PROZ – Protein Z, vitamin K dependent plasma glycoprotein, Equus caballus

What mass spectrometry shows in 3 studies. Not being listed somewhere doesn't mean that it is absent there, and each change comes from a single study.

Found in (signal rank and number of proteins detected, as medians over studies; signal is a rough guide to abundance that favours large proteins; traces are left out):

* synovial fluid  #310 of 670 (1 study)
* right atrium  #1500 of 3000 (1 study)
* left atrium  #2000 of 3100 (1 study)

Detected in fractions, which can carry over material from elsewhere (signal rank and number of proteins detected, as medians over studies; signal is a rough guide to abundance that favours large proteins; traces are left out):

* blood plasma, depleted of abundant proteins  #260 of 930 (1 study)